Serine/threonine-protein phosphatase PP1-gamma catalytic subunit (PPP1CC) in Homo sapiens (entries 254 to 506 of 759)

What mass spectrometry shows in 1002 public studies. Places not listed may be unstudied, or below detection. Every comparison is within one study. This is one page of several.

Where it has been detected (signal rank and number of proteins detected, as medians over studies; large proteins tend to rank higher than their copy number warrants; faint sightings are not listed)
* placenta barrier model  no. 2100 of 7000 (1 study)
* SK-OV-3 cells  no. 1800 of 4800 (1 study)
* granulosa cells  no. 2000 of 5700 (1 study)
* SK-MEL-239 cells  no. 1800 of 4700 (1 study)
* Burkitt lymphoma tumor  no. 1800 of 4900 (1 study)
* colon goblet cells  no. 2100 of 6800 (1 study)
* HMy2.C1R cells  no. 2300 of 7700 (1 study)
* WaGa cells (Homo sapiens with Merkel cell polyomavirus)  no. 1700 of 4200 (1 study)
* monocyte-derived macrophages  no. 1900 of 5000 (8 studies, middle half 1500 to 2300)
* BE(2)-C cells  no. 1900 of 5400 (2 studies, 1700 to 2100)
* VCaP cells  no. 2100 of 6300 (2 studies, 2000 to 2100)
* Ishikawa cells  no. 1900 of 5400 (2 studies, 750 to 3100)
* NCI-H23 cells  no. 2000 of 5400 (2 studies, 1400 to 2500)
* H226 cells  no. 1500 of 3100 (1 study)
* ACHN cells  no. 1600 of 3400 (1 study)
* HFF cells infected with parasites (Toxoplasma gondii with Homo sapiens)  no. 1700 of 4000 (1 study)
* cerebellum  no. 1600 of 3500 (4 studies, 540 to 2100)
* SET-2 cells  no. 2000 of 5900 (1 study)
* SIG-M5 cells  no. 2000 of 5800 (1 study)
* MKN45 cells  no. 1300 of 2400 (1 study)
* kidney organoids  no. 1700 of 3800 (2 studies, 1400 to 1900)
* subcutaneous adipose tissue  no. 1800 of 4800 (2 studies, 1800 to 1900)
* iPSC-derived macrophages  no. 2000 of 5300 (3 studies, 1200 to 5000)
* transplanted colon organoids  no. 1800 of 4700 (1 study)
* glioma stem cells  no. 2500 of 8500 (2 studies, 1700 to 3300)
* LX-2 cells  no. 2300 of 7300 (2 studies, 1900 to 2700)
* A431/CCKBR cells  no. 1600 of 3500 (1 study)
* EBC-1 cells  no. 2300 of 7100 (1 study)
* MCF-7 cells  no. 1900 of 5000 (19 studies, middle half 1300 to 2800)
* RKO cells  no. 2000 of 5600 (8 studies, middle half 1700 to 3600)
* MRC-5 cells  no. 1600 of 3500 (1 study)
* SK-N-BE(2) cells (Homo sapiens with Human alphaherpesvirus 3)  no. 2000 of 5600 (1 study)
* TT cells  no. 2500 of 8100 (1 study)
* leukemic stem/progenitor cells  no. 2400 of 7800 (1 study)
* head and neck squamous cell carcinoma tumor  no. 2600 of 9200 (1 study)
* ML-2 cells  no. 2100 of 5800 (1 study)
* anterior lens capsule  no. 2000 of 5500 (1 study)
* Huh7 cells (Homo sapiens with Poliovirus)  no. 1200 of 1800 (1 study)
* mobilized peripheral blood CD34+ cells  no. 2500 of 8300 (1 study)
* PNT1A cells  no. 2000 of 5300 (1 study)
* RPE1 cells  no. 1600 of 3000 (3 studies, 420 to 2000)
* H4 neuroglioma cells  no. 1700 of 3500 (1 study)
* A549 cells (Homo sapiens with Influenza B virus)  no. 2100 of 5300 (1 study)
* peripheral blood mononuclear cells  no. 2200 of 6100 (4 studies, 2000 to 2900)
* adipose-derived stem cells  no. 1600 of 3100 (1 study)
* B-ALL cells  no. 1200 of 1800 (1 study)
* circulating osteoprogenitor cells  no. 1500 of 2900 (1 study)
* midbrain organoids  no. 1400 of 2500 (1 study)
* colon organoids  no. 1600 of 3300 (3 studies, 1300 to 2200)
* hTERT RPE-1 cells  no. 2500 of 7800 (2 studies, 1100 to 4000)
* A549 cells (Homo sapiens with Severe acute respiratory syndrome coronavirus 2)  no. 1700 of 3600 (3 studies, 1300 to 1900)
* colon  no. 1900 of 4400 (5 studies, 460 to 3100)
* liver metastasis  no. 2400 of 7000 (1 study)
* HEL92.1.7 cells  no. 2200 of 5800 (1 study)
* MUTZ-3 cells  no. 1800 of 4200 (1 study)
* activated CD4+ T cells  no. 1700 of 3400 (1 study)
* KM12 cells  no. 2100 of 5500 (2 studies, 2000 to 2200)
* SD-1 cells  no. 2200 of 5700 (1 study)
* induced regulatory T cells  no. 1700 of 3500 (1 study)
* HUVEC  no. 2600 of 7900 (2 studies, 1400 to 3700)
* right ventricle myocardium  no. 1500 of 2600 (1 study)
* HMC3 cells  no. 2600 of 8100 (2 studies, 570 to 4700)
* SCC61 cells  no. 1700 of 3300 (1 study)
* SUIT-2 cells  no. 1400 of 2300 (2 studies, 1100 to 1600)
* iPSC-derived astrocytes  no. 2400 of 6800 (3 studies, 1700 to 4400)
* 22Rv1 cells  no. 2100 of 5200 (7 studies, 470 to 2800)
* Kasumi-1 cells  no. 2000 of 4500 (3 studies, 950 to 2600)
* U937 cells  no. 2200 of 5800 (5 studies, 2200 to 4400)
* patient-derived glioblastoma cells  no. 1900 of 4100 (1 study)
* colorectal tumor  no. 2100 of 5100 (4 studies, 770 to 2400)
* OE19 cells  no. 1700 of 3200 (1 study)
* right atrium  no. 2200 of 5200 (2 studies, 1000 to 3300)
* cerebral cortex  no. 1800 of 3700 (5 studies, 530 to 3900)
* tumor pericytes  no. 2200 of 5600 (1 study)
* KG-1 cells  no. 2300 of 6000 (1 study)
* mature monocyte-derived dendritic cells (Homo sapiens with human herpesvirus 2)  no. 1900 of 3800 (1 study)
* neutrophils  no. 1900 of 4000 (2 studies)
* olfactory bulb  no. 1600 of 2700 (1 study)
* AsPC-1 cells  no. 1900 of 4000 (1 study)
* MM.1S cells  no. 2200 of 5400 (5 studies, 1400 to 5200)
* A549-ACE2 cells (Homo sapiens with Severe acute respiratory syndrome coronavirus 2)  no. 2200 of 5200 (3 studies, 1700 to 3100)
* occipital artery  no. 1900 of 4200 (1 study)
* CD34+ bone marrow cells  no. 1900 of 4100 (1 study)
* ascending colon  no. 1400 of 2300 (1 study)
* THP-1 cells (Homo sapiens with Semliki Forest virus)  no. 2100 of 4900 (1 study)
* LNCaP cells  no. 2400 of 6300 (5 studies, 680 to 4200)
* bone marrow plasma cells  no. 2100 of 4900 (2 studies, 1400 to 2800)
* dermal lymphatic endothelial cells  no. 2100 of 4600 (1 study)
* SK-N-BE(2) cells  no. 2200 of 5600 (1 study)
* 1321N1 cells  no. 3100 of 11000 (1 study)
* HPB-ALL cells  no. 1700 of 3200 (1 study)
* A549 cells (Homo sapiens with Influenza A virus)  no. 2500 of 7100 (4 studies, 1900 to 3100)
* Caco-2 cells  no. 2000 of 4500 (5 studies, 470 to 3500)
* naive T cells  no. 2200 of 5400 (1 study)
* hESC-derived organoids  no. 2600 of 7200 (1 study)
* liver sinusoidal endothelial cells  no. 2500 of 6800 (1 study)
* KM12L4a cells  no. 2300 of 5600 (1 study)
* OECM-1 cells  no. 2500 of 6700 (1 study)
* CD3+ T cells  no. 1700 of 3100 (1 study)
* memory T cells  no. 2300 of 5500 (1 study)
* iPSC-derived cortical neurons  no. 2300 of 5500 (2 studies, 1300 to 3200)
* differentiated neural progenitor cells  no. 2300 of 5900 (1 study)
* CuFi-5 cells  no. 1800 of 3700 (1 study)
* MDA-MB-415 cells  no. 1900 of 4000 (1 study)
* primary hepatocytes  no. 2300 of 5400 (2 studies, 1600 to 2900)
* neural stem cell spheroids  no. 1600 of 2600 (1 study)
* naive B cells  no. 1800 of 3300 (2 studies, 1300 to 2300)
* mesenchymal stem cells  no. 2200 of 5100 (4 studies, 1400 to 3700)
* DKFZ-BT40 cells  no. 2300 of 5600 (1 study)
* foreskin fibroblasts  no. 1700 of 3000 (3 studies, 1600 to 4400)
* organotypic epidermis  no. 2500 of 6700 (1 study)
* monocyte-derived mature dendritic cells (Homo sapiens with Human alphaherpesvirus 2)  no. 1900 of 3900 (1 study)
* alveolar type 2 epithelial cells  no. 1600 of 2600 (1 study)
* HepAD38 cells  no. 2100 of 4400 (1 study)
* Caki-1 cells  no. 1800 of 3400 (1 study)
* limbal epithelial stem cells  no. 2000 of 4100 (1 study)
* UPMD2 cells  no. 1800 of 3200 (1 study)
* PL-21 cells  no. 2400 of 5700 (1 study)
* LS1034 cells  no. 2800 of 7900 (1 study)
* macrophages  no. 1900 of 3600 (2 studies, 1700 to 2100)
* peripheral blood leukemia cells  no. 2400 of 5600 (3 studies, 2100 to 2500)
* CFPAC-1 cells  no. 1400 of 2100 (1 study)
* HGEK-16 gingival keratinocytes  no. 1800 of 3100 (1 study)
* JSQ-3 cells  no. 1800 of 3300 (1 study)
* UPMM3 cells  no. 1800 of 3200 (1 study)
* DKFZ-BT66 cells  no. 2400 of 5700 (1 study)
* monocytes  no. 1800 of 3100 (2 studies, 1600 to 2000)
* LOUCY cells  no. 1900 of 3600 (1 study)
* myoblasts (Homo sapiens with Zika virus)  no. 1800 of 3300 (1 study)
* peripheral blood AML blasts  no. 2400 of 5500 (1 study)
* ovarian tumor  no. 2700 of 7300 (3 studies, 2500 to 3300)
* RERF-LC-KJ cells  no. 1800 of 3300 (1 study)
* SUM159PT cells  no. 2400 of 5600 (4 studies, 1600 to 3800)
* podocytes  no. 1700 of 2900 (1 study)
* A673 cells  no. 2500 of 5900 (2 studies, 1700 to 3200)
* conventional CD4+ T cells  no. 1800 of 3000 (1 study)
* KARPAS-45 cells  no. 1900 of 3400 (1 study)
* HFF-1 cells (Homo sapiens with Human betaherpesvirus 5)  no. 2300 of 5100 (1 study)
* HBLAK cells  no. 1600 of 2400 (1 study)
* BJ-5ta cells  no. 2600 of 6400 (1 study)
* SUP-T1 cells  no. 1700 of 2700 (2 studies, 1500 to 1800)
* HCT-15 cells  no. 2500 of 5900 (2 studies, 2200 to 2800)
* ECRF24 cells  no. 1900 of 3300 (1 study)
* HGEK-16 gingival keratinocytes (Homo sapiens with Aggregatibacter aphrophilus with Aggregatibacter actinomycetemcomitans)  no. 1900 of 3300 (1 study)
* MOLT-16 cells  no. 1900 of 3400 (1 study)
* MV4-11 cells  no. 2500 of 6000 (5 studies, 1300 to 3100)
* BeWo b30 cells  no. 2100 of 4000 (1 study)
* bronchial epithelial cells  no. 2000 of 3700 (1 study)
* OMM2.3 cells  no. 1900 of 3300 (1 study)
* PL45 cells  no. 1600 of 2500 (1 study)
* left ventricle myocardium  no. 1700 of 2700 (1 study)
* PEER cells  no. 1900 of 3400 (1 study)
* hepatic stellate cells  no. 2600 of 6400 (1 study)
* OVCAR-3 cells  no. 3100 of 8700 (2 studies, 1400 to 4700)
* LM3 cells  no. 2400 of 5300 (1 study)
* bone marrow mesenchymal stromal cells  no. 2300 of 4800 (2 studies, 1600 to 3000)
* myocardium  no. 2600 of 6000 (1 study)
* differentiated neurons  no. 1900 of 3200 (1 study)
* NB4 cells  no. 2600 of 6000 (1 study)
* regulatory T cells  no. 1800 of 3100 (1 study)
* dermal microvascular endothelial cells  no. 2700 of 6700 (2 studies, 1100 to 4400)
* low-density neutrophils  no. 1900 of 3200 (1 study)
* HPDE cells  no. 1700 of 2500 (1 study)
* CD8+ T cells  no. 1700 of 2600 (1 study)
* keratinocytes  no. 2200 of 4200 (5 studies, 2000 to 2600)
* neuroblastoma cells  no. 2100 of 3800 (1 study)
* gastric cancer cell lines  no. 2900 of 7500 (1 study)
* Huh-7 Lunet cells  no. 1800 of 2700 (1 study)
* coronary artery smooth muscle cells  no. 2000 of 3600 (2 studies, 1800 to 2300)
* OKF6/TERT1 cells  no. 2200 of 4100 (1 study)
* left ventricle  no. 2700 of 6100 (2 studies, 2100 to 3200)
* temporal artery  no. 2200 of 4200 (1 study)
* microglia  no. 2900 of 7200 (1 study)
* glioblastoma stem cells  no. 1700 of 2500 (1 study)
* SK-N-SH cells  no. 2000 of 3300 (1 study)
* iPS cells  no. 2000 of 3400 (5 studies, 510 to 2300)
* TIG-3 cells  no. 2800 of 6700 (1 study)
* colorectal adenoma  no. 2500 of 5200 (2 studies)
* lung  no. 2200 of 3900 (6 studies, 470 to 5500)
* perirhinal cortex  no. 2400 of 4900 (1 study)
* liver  no. 2400 of 4900 (12 studies, middle half 1300 to 2600)
* P12-ICHIKAWA cells  no. 2000 of 3300 (1 study)
* HGEK-16 gingival keratinocytes (Homo sapiens with Aggregatibacter aphrophilus)  no. 2000 of 3300 (1 study)
* UPMM2 cells  no. 1900 of 3000 (1 study)
* HGEK-16 gingival keratinocytes (Homo sapiens with Aggregatibacter actinomycetemcomitans)  no. 2000 of 3300 (1 study)
* SK-N-SH cells (Homo sapiens with Japanese encephalitis virus)  no. 2000 of 3200 (1 study)
* skin organoid epidermis  no. 2900 of 7100 (1 study)
* OCI-AML5 cells  no. 2700 of 5900 (1 study)
* PLB-985 cells  no. 2700 of 5900 (1 study)
* SU-DIPGXIII cells  no. 1800 of 2600 (1 study)
* diffuse intrinsic pontine glioma cells  no. 2200 of 3800 (1 study)
* neuroepithelial stem cells  no. 2000 of 3200 (1 study)
* CCRF-CEM cells  no. 2100 of 3600 (1 study)
* EOL-1 cells  no. 2700 of 5900 (1 study)
* lung tumor  no. 2900 of 6600 (3 studies, 1400 to 3800)
* SU.86.86 cells  no. 3100 of 7900 (1 study)
* ABC-1 cells  no. 2000 of 3300 (1 study)
* DAOY cells  no. 2700 of 5900 (2 studies, 770 to 4700)
* SK-N-SH cells (Homo sapiens with West Nile virus)  no. 2000 of 3200 (1 study)
* LNCaP AI cells  no. 2900 of 6700 (1 study)
* ARPE-19 cells  no. 2900 of 6600 (2 studies, 570 to 5200)
* HCC1937 cells  no. 2300 of 4100 (1 study)
* U251 cells  no. 2900 of 6600 (2 studies, 2300 to 3500)
* synovial fibroblasts  no. 2800 of 6000 (1 study)
* stem cell-derived cardiomyocyte aggregates  no. 2300 of 4000 (1 study)
* gingival fibroblasts (Homo sapiens with Human alphaherpesvirus 1)  no. 2600 of 5200 (1 study)
* CD34+ hematopoietic stem/progenitor cells  no. 3000 of 7000 (1 study)
* 92-1 cells  no. 2000 of 2900 (1 study)
* OCI-AML2 cells  no. 2600 of 5200 (2 studies, 2500 to 2800)
* SaOS-2 cells  no. 3000 of 7000 (1 study)
* RS4;11 cells  no. 2800 of 5800 (1 study)
* myoblasts  no. 2100 of 3400 (1 study)
* enteroids  no. 2900 of 6300 (1 study)
* KG-1a cells  no. 2800 of 6000 (1 study)
* SF188 cells  no. 1900 of 2800 (1 study)
* HPNE cells  no. 2600 of 4900 (1 study)
* LS180 cells  no. 3800 of 11000 (1 study)
* peripheral blood leukocytes  no. 2300 of 4100 (1 study)
* MDA-MB-231-LM2 cells  no. 2800 of 5600 (1 study)
* HMEC-1 cells  no. 2100 of 3300 (1 study)
* monocyte-derived mature dendritic cells  no. 2300 of 3900 (1 study)
* H1975 cells  no. 2000 of 3000 (1 study)
* Ewing sarcoma xenograft tumors (Homo sapiens with Mus musculus)  no. 2800 of 5600 (1 study)
* A549-ACE2 cells  no. 2800 of 5700 (3 studies, 1600 to 3300)
* brain microvascular endothelial cells  no. 2600 of 5100 (4 studies, 1600 to 3000)
* HSB-2 cells  no. 2100 of 3300 (1 study)
* HBEC3-KT cells  no. 2500 of 4600 (1 study)
* pancreatic tumor epithelium  no. 2100 of 3200 (1 study)
* mammary epithelial and breast cancer cell lines  no. 2400 of 4300 (1 study)
* 451Lu cells  no. 2400 of 4000 (1 study)
* pancreatic islets  no. 2600 of 4700 (1 study)
* Huh7 cells (Homo sapiens with Severe acute respiratory syndrome coronavirus 2)  no. 2400 of 4200 (1 study)
* bone marrow mesenchymal progenitor cells  no. 2200 of 3500 (1 study)
* SQ20B cells  no. 2100 of 3200 (1 study)
* U-87 MG cells  no. 3200 of 7400 (3 studies, 360 to 3700)
* low-grade serous ovarian cancer cells  no. 2200 of 3400 (1 study)
* LGG275 astrocytoma cells  no. 2800 of 5300 (1 study)
* osteosarcoma cells  no. 3200 of 7100 (1 study)
* SK-MEL-28 cells  no. 3200 of 7000 (2 studies, 1800 to 4600)
* glioblastoma cells  no. 3100 of 6800 (4 studies, 960 to 4900)
* bladder cancer cell lines  no. 2700 of 4900 (1 study)
* pancreas  no. 3000 of 6300 (2 studies, 2100 to 4000)
* RH36 cells  no. 2500 of 4300 (1 study)
* meibomian gland carcinoma cells  no. 2300 of 3800 (1 study)
* Mono-Mac-6 cells  no. 3000 of 6000 (1 study)
* GAMG cells  no. 3300 of 7400 (1 study)
* glioblastoma primary cells  no. 2200 of 3200 (1 study)
* neurons  no. 2900 of 5800 (1 study)
* GSC456 glioblastoma stem cells  no. 3300 of 7000 (1 study)
* SK-BR-3 cells  no. 2900 of 5600 (3 studies, 2200 to 3800)
* THP-1 macrophages  no. 2800 of 4900 (5 studies, 2000 to 3200)
* Ewing sarcoma cells  no. 3400 of 7300 (1 study)
* double-positive cells  no. 3000 of 5800 (1 study)